# CELE_Y71H2AM.13, Carboxylesterase type B domain-containing protein in Caenorhabditis elegans

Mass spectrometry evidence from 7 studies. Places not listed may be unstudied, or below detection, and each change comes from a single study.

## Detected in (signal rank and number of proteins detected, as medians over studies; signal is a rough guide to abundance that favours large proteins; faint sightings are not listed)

* dauer larva — #810 of 3100 (1 study)
* whole organism — #1200 of 4100 (2 studies, 830 to 1500)
* whole body — #1500 of 5100 (3 studies, 1100 to 1500)
* young adult — #1700 of 5400 (1 study)
* larva — #1700 of 3300 (1 study)

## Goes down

* L3 larvae (exiting dauer) vs dauer larvae — whole daf-2(e1370) mutant Caenorhabditis elegans larvae — 6.4× (n=3)
* ncl-1 RNAi vs control RNAi at adult day 6 — whole adult Caenorhabditis elegans worms fed E. coli HT115 — 1.6× (n=5)